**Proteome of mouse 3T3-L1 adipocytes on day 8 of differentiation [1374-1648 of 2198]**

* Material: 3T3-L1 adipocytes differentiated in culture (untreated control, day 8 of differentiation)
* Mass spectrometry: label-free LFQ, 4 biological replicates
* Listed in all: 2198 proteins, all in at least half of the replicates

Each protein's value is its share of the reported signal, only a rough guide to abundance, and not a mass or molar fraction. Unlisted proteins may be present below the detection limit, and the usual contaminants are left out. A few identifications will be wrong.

Ppm1b/Ppm1a (Protein phosphatase 1B): 100 ppm; Gps1 (COP9 signalosome complex subunit 1): 100 ppm; Snx6 (Sorting nexin-6): 100 ppm; Cdk4 (Cyclin-dependent kinase 4): 100 ppm; Dnajc5 (DnaJ homolog subfamily C member 5): 100 ppm; Srrm2 (Serine/arginine repetitive matrix protein 2): 100 ppm; Prkra (Interferon-inducible double-stranded RNA-dependent protein kinase activator A): 100 ppm; Pck1 (Phosphoenolpyruvate carboxykinase, cytosolic [GTP]): 100 ppm; Mogs (Mannosyl-oligosaccharide glucosidase): 100 ppm; Xpo1 (Exportin-1): 100 ppm; Pex19 (Peroxisomal biogenesis factor 19): 100 ppm; Col5a2 (Collagen alpha-2(V) chain): 100 ppm; Hnrnpr (Heterogeneous nuclear ribonucleoprotein Q): 100 ppm; Pip4p1 (Type 1 phosphatidylinositol 4,5-bisphosphate 4-phosphatase): 100 ppm; Epb41l1 (Band 4.1-like protein 1): 100 ppm; Eif1/Eif1b (Eukaryotic translation initiation factor 1): 100 ppm.
Spg21 (Maspardin): 100 ppm; Camk1 (Calcium/calmodulin-dependent protein kinase type 1): 100 ppm; Bag6 (Large proline-rich protein BAG6): 100 ppm; Hsdl2 (Hydroxysteroid dehydrogenase-like protein 2): 100 ppm; Tmpo (Lamina-associated polypeptide 2, isoforms alpha/zeta): 100 ppm; Rragc/Rragd (Ras-related GTP-binding protein C): 100 ppm; Snrnp70 (U1 small nuclear ribonucleoprotein 70 kDa): 100 ppm; Txlna (Alpha-taxilin): 100 ppm; Slc25a24 (Mitochondrial adenyl nucleotide antiporter SLC25A24): 100 ppm; Rsu1 (Ras suppressor protein 1): 100 ppm; Cse1l (Exportin-2): 100 ppm; Adh1 (Alcohol dehydrogenase 1): 100 ppm; Pfdn5 (Prefoldin subunit 5): 100 ppm; Mtx1 (Metaxin-1): 99 ppm; Tns1 (Tensin-1): 99 ppm; Metap1 (Methionine aminopeptidase 1): 99 ppm.
Nadk2 (NAD kinase 2, mitochondrial): 99 ppm; Pgam5 (Serine/threonine-protein phosphatase PGAM5, mitochondrial): 99 ppm; Adrm1 (Proteasomal ubiquitin receptor ADRM1): 98 ppm; Ubqln1 (Ubiquilin-1): 98 ppm; Gpd1l (Glycerol-3-phosphate dehydrogenase 1-like protein): 98 ppm; Pam16 (Mitochondrial import inner membrane translocase subunit TIM16): 98 ppm; Safb/Safb2 (Scaffold attachment factor B1): 98 ppm; Lin7c (Protein lin-7 homolog C): 98 ppm; Atp6v1d (V-type proton ATPase subunit D): 98 ppm; Supt16h (FACT complex subunit SPT16): 97 ppm; Wars1 (Tryptophan--tRNA ligase, cytoplasmic): 97 ppm; Ilk (Scaffold protein ILK): 97 ppm; Atp6v1c1 (V-type proton ATPase subunit C 1): 97 ppm; Atg3 (Ubiquitin-like-conjugating enzyme ATG3): 97 ppm; Ubap2l (Ubiquitin-associated protein 2-like): 97 ppm; Psmd9 (26S proteasome non-ATPase regulatory subunit 9): 96 ppm.
Map2k1 (Dual specificity mitogen-activated protein kinase kinase 1): 96 ppm; Uba2 (SUMO-activating enzyme subunit 2): 96 ppm; Vps13c (Intermembrane lipid transfer protein VPS13C): 96 ppm; Sdf2 (Stromal cell-derived factor 2): 96 ppm; Hint2 (Adenosine 5'-monophosphoramidase HINT2): 96 ppm; P2rx4 (P2X purinoceptor 4): 96 ppm; Emilin1 (EMILIN-1): 96 ppm; Hmga1 (High mobility group protein HMG-I/HMG-Y): 96 ppm; Mpc2 (Mitochondrial pyruvate carrier 2): 95 ppm; Sord (Sorbitol dehydrogenase): 95 ppm; Lsm7 (U6 snRNA-associated Sm-like protein LSm7): 95 ppm; Eif3l (Eukaryotic translation initiation factor 3 subunit L): 95 ppm; Hmgcs1 (Hydroxymethylglutaryl-CoA synthase, cytoplasmic): 95 ppm; Zw10 (Centromere/kinetochore protein zw10 homolog): 95 ppm; Kpna4 (Importin subunit alpha-3): 95 ppm; Itm2b (Integral membrane protein 2B): 94 ppm.
Mix23 (Protein MIX23): 94 ppm; Lsm2 (U6 snRNA-associated Sm-like protein LSm2): 94 ppm; Pfkm (ATP-dependent 6-phosphofructokinase, muscle type): 94 ppm; Rangap1 (Ran GTPase-activating protein 1): 94 ppm; Celf2 (CUGBP Elav-like family member 2): 94 ppm; Slc25a13 (Electrogenic aspartate/glutamate antiporter SLC25A13, mitochondrial): 93 ppm; Slc25a12 (Electrogenic aspartate/glutamate antiporter SLC25A12, mitochondrial): 93 ppm; G3bp2 (Ras GTPase-activating protein-binding protein 2): 93 ppm; Acot9/Acot10 (Acyl-coenzyme A thioesterase 9, mitochondrial): 93 ppm; Hsph1 (Heat shock protein 105 kDa): 93 ppm; Nomo1 (BOS complex subunit NOMO1): 92 ppm; Nid1 (Nidogen-1): 92 ppm; Hsd17b11 (Estradiol 17-beta-dehydrogenase 11): 92 ppm; Pdia5 (Protein disulfide-isomerase A5): 92 ppm; Add1 (Alpha-adducin): 92 ppm; Sf3b3 (Splicing factor 3B subunit 3): 92 ppm.
Niban2 (Protein Niban 2): 92 ppm; Dync1li1 (Cytoplasmic dynein 1 light intermediate chain 1): 91 ppm; Puf60 (Poly(U)-binding-splicing factor PUF60): 91 ppm; Dcxr (L-xylulose reductase): 91 ppm; Cul1 (Cullin-1): 91 ppm; Tm9sf3 (Transmembrane 9 superfamily member 3): 91 ppm; Hars1 (Histidine--tRNA ligase, cytoplasmic): 91 ppm; Trnt1 (CCA tRNA nucleotidyltransferase 1, mitochondrial): 91 ppm; Crtap (Cartilage-associated protein): 91 ppm; Aprt (Adenine phosphoribosyltransferase): 91 ppm; Hcfc1 (Host cell factor 1): 91 ppm; Cyp2f2 (Cytochrome P450 2F2): 91 ppm; Abcf1 (ATP-binding cassette sub-family F member 1): 90 ppm; Sgcd (Delta-sarcoglycan): 90 ppm; Mars1 (Methionine--tRNA ligase, cytoplasmic): 90 ppm; Ranbp3 (Ran-binding protein 3): 90 ppm.
H6pd (GDH/6PGL endoplasmic bifunctional protein): 90 ppm; Pcyt1a/Pcyt1b (Choline-phosphate cytidylyltransferase A): 89 ppm; Epb41l3 (Band 4.1-like protein 3): 89 ppm; Sf3b2 (Splicing factor 3B subunit 2): 89 ppm; Papss1 (Bifunctional 3'-phosphoadenosine 5'-phosphosulfate synthase 1): 89 ppm; Emc1 (ER membrane protein complex subunit 1): 89 ppm; Asah1 (Acid ceramidase): 88 ppm; Atg7 (Ubiquitin-like modifier-activating enzyme ATG7): 88 ppm; Fam114a1 (Protein Noxp20): 88 ppm; Bub3 (Mitotic checkpoint protein BUB3): 88 ppm; F3 (Tissue factor): 88 ppm; Renbp (N-acylglucosamine 2-epimerase): 87 ppm; Sf1 (Splicing factor 1): 87 ppm; Gstk1 (Glutathione S-transferase kappa 1): 87 ppm; Micos13 (MICOS complex subunit MIC13): 87 ppm; Capn6 (Calpain-6): 87 ppm.
Atad1 (Outer mitochondrial transmembrane helix translocase): 87 ppm; Tmbim6 (Bax inhibitor 1): 87 ppm; Sec24d (SEC24 homolog D, COPII coat complex component): 87 ppm; Fcgrt (IgG receptor FcRn large subunit p51): 86 ppm; Sh3gl1 (Endophilin-A2): 86 ppm; Ap3m1/Ap3m2 (AP-3 complex subunit mu-1): 86 ppm; Shmt1 (Serine hydroxymethyltransferase, cytosolic): 86 ppm; Ifi204 (Interferon-activable protein 204): 86 ppm; Sf3a1 (Splicing factor 3A subunit 1): 86 ppm; Sumo1 (Small ubiquitin-related modifier 1): 85 ppm; Ptbp3 (Polypyrimidine tract-binding protein 3): 85 ppm; Tial1/Tia1 (Nucleolysin TIAR): 85 ppm; Htra2 (Serine protease HTRA2, mitochondrial): 84 ppm; Colec12 (Collectin-12): 84 ppm; Sbds (Ribosome maturation protein SBDS): 84 ppm; Poldip2 (Polymerase delta-interacting protein 2): 84 ppm.
Nhp2 (H/ACA ribonucleoprotein complex subunit 2): 84 ppm; Srrt (Serrate RNA effector molecule homolog): 84 ppm; Sgsh (Heparan N-sulfatase): 83 ppm; Aip (AH receptor-interacting protein): 83 ppm; Tpr (Nucleoprotein TPR): 83 ppm; Dlk1 (Protein delta homolog 1): 83 ppm; Luc7l3 (Luc7-like protein 3): 83 ppm; Cd248 (Endosialin): 83 ppm; Lypla2 (Acyl-protein thioesterase 2): 83 ppm; Dclk1 (Serine/threonine-protein kinase DCLK1): 83 ppm; Gmps (GMP synthase [glutamine-hydrolyzing]): 83 ppm; Stt3b (Dolichyl-diphosphooligosaccharide--protein glycosyltransferase subunit STT3B): 82 ppm; Sh3glb1 (Endophilin-B1): 82 ppm; Adprh (ADP-ribosylhydrolase ARH1): 82 ppm; Lsm6 (U6 snRNA-associated Sm-like protein LSm6): 82 ppm; Sec62 (Translocation protein SEC62): 82 ppm.
Add3 (Gamma-adducin): 82 ppm; Casp3 (Caspase-3): 82 ppm; Mcam (Cell surface glycoprotein MUC18): 81 ppm; Nae1 (NEDD8-activating enzyme E1 regulatory subunit): 81 ppm; Parp1 (Poly [ADP-ribose] polymerase 1): 81 ppm; Cdh13 (Cadherin-13): 81 ppm; Ube2i (SUMO-conjugating enzyme UBC9): 81 ppm; Tcirg1 (V-type proton ATPase subunit a): 81 ppm; Vps4b (Vacuolar protein sorting-associated protein 4B): 81 ppm; Ak1 (Adenylate kinase isoenzyme 1): 80 ppm; Pafah1b3 (Platelet-activating factor acetylhydrolase IB subunit alpha1): 80 ppm; Gmppb (Mannose-1-phosphate guanylyltransferase catalytic subunit beta): 80 ppm; Pabpc4 (Polyadenylate-binding protein): 80 ppm; Atp1b3 (Sodium/potassium-transporting ATPase subunit beta-3): 80 ppm; Srsf6 (Serine/arginine-rich splicing factor 6): 80 ppm; Esyt2 (Extended synaptotagmin-2): 79 ppm.
Tecr (Very-long-chain enoyl-CoA reductase): 79 ppm; Nqo1 (NAD(P)H dehydrogenase [quinone] 1): 79 ppm; Psmb7 (Proteasome subunit beta type-7): 79 ppm; Hnrnpll (Heterogeneous nuclear ribonucleoprotein L-like): 79 ppm; Mrps7 (Small ribosomal subunit protein uS7m): 79 ppm; Itga6 (Integrin alpha-6): 79 ppm; Bag1 (BAG family molecular chaperone regulator 1): 78 ppm; Pabpn1 (Polyadenylate-binding protein 2): 78 ppm; Bag3 (BAG family molecular chaperone regulator 3): 78 ppm; Ptcd3 (Small ribosomal subunit protein mS39): 78 ppm; Npc1 (NPC intracellular cholesterol transporter 1): 78 ppm; Agpat3 (1-acyl-sn-glycerol-3-phosphate acyltransferase gamma): 78 ppm; Gcdh (Glutaryl-CoA dehydrogenase, mitochondrial): 78 ppm; Igf2bp1 (Insulin-like growth factor 2 mRNA-binding protein 1): 78 ppm; Gga1 (ADP-ribosylation factor-binding protein GGA1): 78 ppm; Eif2a (Eukaryotic translation initiation factor 2A): 78 ppm.
Arl6ip5 (PRA1 family protein 3): 77 ppm; Stat5a (Signal transducer and activator of transcription 5A): 77 ppm; Ap3d1 (AP-3 complex subunit delta-1): 77 ppm; Oxr1 (Oxidation resistance protein 1): 77 ppm; Pex16 (Peroxisomal membrane protein PEX16): 77 ppm; Ociad1 (OCIA domain-containing protein 1): 76 ppm; Uchl5 (Ubiquitin carboxyl-terminal hydrolase isozyme L5): 76 ppm; Tra2b (Transformer-2 protein homolog beta): 76 ppm; Abracl (Costars family protein ABRACL): 76 ppm; Rps6ka3 (Ribosomal protein S6 kinase alpha-3): 76 ppm; Mat2b (Methionine adenosyltransferase 2 subunit beta): 76 ppm; Atl2/Atl1 (Atlastin-2): 76 ppm; Numa1 (Nuclear mitotic apparatus protein 1): 76 ppm; Hspa1a/Hspa1b (Heat shock 70 kDa protein 1A): 76 ppm; Ca2 (Carbonic anhydrase 2): 76 ppm; Faf2 (FAS-associated factor 2): 75 ppm.
Cyp1b1 (Cytochrome P450 1B1): 75 ppm; Mcat (Malonyl-CoA-acyl carrier protein transacylase, mitochondrial): 75 ppm; Coasy (Bifunctional coenzyme A synthase): 75 ppm; Dynlt3 (Dynein light chain Tctex-type 3): 75 ppm; Pdcd6 (Programmed cell death protein 6): 75 ppm; Prpf8 (Pre-mRNA-processing-splicing factor 8): 75 ppm; Crk (Adapter molecule crk): 75 ppm; Atp2b1/Atp2b4 (Plasma membrane calcium-transporting ATPase 1): 75 ppm; Plpbp (Pyridoxal phosphate homeostasis protein): 75 ppm; Anxa11 (Annexin A11): 75 ppm; Tln2 (Talin-2): 75 ppm; Mrps23 (Small ribosomal subunit protein mS23): 74 ppm; Hsd17b8 ((3R)-3-hydroxyacyl-CoA dehydrogenase): 74 ppm; Cfd (Complement factor D): 74 ppm; Mrrf (Ribosome-recycling factor, mitochondrial): 74 ppm; Prrc1 (Protein PRRC1): 74 ppm.
Nop2 (28S rRNA (cytosine-C(5))-methyltransferase): 74 ppm; Sigmar1 (Sigma non-opioid intracellular receptor 1): 74 ppm; Tbcd (Tubulin-specific chaperone D): 73 ppm; Dctn4 (Dynactin subunit 4): 73 ppm; Snx9 (Sorting nexin-9): 73 ppm; Pef1 (Peflin): 73 ppm; Dnaja2 (DnaJ homolog subfamily A member 2): 73 ppm; Dkc1 (H/ACA ribonucleoprotein complex subunit DKC1): 73 ppm; Cpne1 (Copine-1): 73 ppm; Eps15 (Epidermal growth factor receptor substrate 15): 73 ppm; Cbx5 (Chromobox protein homolog 5): 72 ppm; Rdh11 (Retinol dehydrogenase 11): 72 ppm; Rae1 (mRNA export factor): 72 ppm; Plscr3 (Phospholipid scramblase 3): 72 ppm; Lgals9 (Galectin-9): 72 ppm; Chmp5 (Charged multivesicular body protein 5): 71 ppm.
Igfbp7 (Insulin-like growth factor-binding protein 7): 71 ppm; Hmgcl (Hydroxymethylglutaryl-CoA lyase, mitochondrial): 71 ppm; Actl6a (Actin-like protein 6A): 71 ppm; Rimoc1 (RAB7A-interacting MON1-CCZ1 complex subunit 1): 71 ppm; Oxsr1 (Serine/threonine-protein kinase OSR1): 71 ppm; Vta1 (Vacuolar protein sorting-associated protein VTA1 homolog): 71 ppm; Acss2 (Acetyl-coenzyme A synthetase, cytoplasmic): 71 ppm; Timm23 (Mitochondrial import inner membrane translocase subunit Tim23): 71 ppm; Tollip (Toll-interacting protein): 71 ppm; Pdcd10 (Programmed cell death protein 10): 70 ppm; Terf2ip (Telomeric repeat-binding factor 2-interacting protein 1): 70 ppm; Pdcd4 (Programmed cell death protein 4): 70 ppm; Slc39a7 (Zinc transporter SLC39A7): 70 ppm; Itga5 (Integrin alpha-5): 70 ppm; Aldh1l1 (Cytosolic 10-formyltetrahydrofolate dehydrogenase): 70 ppm; Eftud2 (116 kDa U5 small nuclear ribonucleoprotein component): 69 ppm.
Ctps1 (CTP synthase 1): 69 ppm; Cth (Cystathionine gamma-lyase): 69 ppm; Lancl1 (Glutathione S-transferase LANCL1): 69 ppm; Serpinb1a (Leukocyte elastase inhibitor A): 69 ppm; Gspt1/Gspt2 (Eukaryotic peptide chain release factor GTP-binding subunit ERF3A): 69 ppm; Magt1 (Dolichyl-diphosphooligosaccharide--protein glycosyltransferase subunit MAGT1): 69 ppm; Ap3s1 (AP-3 complex subunit sigma-1): 69 ppm; Ptrh2 (Peptidyl-tRNA hydrolase 2, mitochondrial): 69 ppm; Vps28 (Vacuolar protein sorting-associated protein 28 homolog): 68 ppm; Pgm3 (Phosphoacetylglucosamine mutase): 68 ppm; Agps (Alkyldihydroxyacetonephosphate synthase, peroxisomal): 68 ppm; Lrrc47 (Leucine-rich repeat-containing protein 47): 68 ppm; Ap1m1/Ap1m2 (AP-1 complex subunit mu-1): 68 ppm; Spcs3 (Signal peptidase complex subunit 3): 68 ppm; Itpr3 (Inositol 1,4,5-trisphosphate-gated calcium channel ITPR3): 68 ppm; Snap23 (Synaptosomal-associated protein 23): 68 ppm.
Eif2b3 (Translation initiation factor eIF2B subunit gamma): 67 ppm; Copg2 (Coatomer subunit gamma-2): 67 ppm; Csnk2a1 (Casein kinase II subunit alpha): 67 ppm; Ndrg3 (Protein NDRG3): 67 ppm; Itgav (Integrin alpha-V): 67 ppm; Macrod1 (ADP-ribose glycohydrolase MACROD1): 67 ppm; Txn2 (Thioredoxin, mitochondrial): 67 ppm; Fkbp7 (Peptidyl-prolyl cis-trans isomerase FKBP7): 67 ppm; Stk3 (Serine/threonine-protein kinase 3): 67 ppm; Nt5c (5'(3')-deoxyribonucleotidase, cytosolic type): 66 ppm; Carm1 (Histone-arginine methyltransferase CARM1): 66 ppm; Wdfy1 (WD repeat and FYVE domain-containing protein 1): 66 ppm; Map1a (Microtubule-associated protein 1A): 66 ppm; Oxa1l (Mitochondrial inner membrane protein OXA1L): 66 ppm; Trappc3 (Trafficking protein particle complex subunit 3): 66 ppm; Dhx15 (ATP-dependent RNA helicase DHX15): 66 ppm.
Emd (Emerin): 66 ppm; Stk24 (Serine/threonine-protein kinase 24): 66 ppm; Ehd4 (EH domain-containing protein 4): 66 ppm.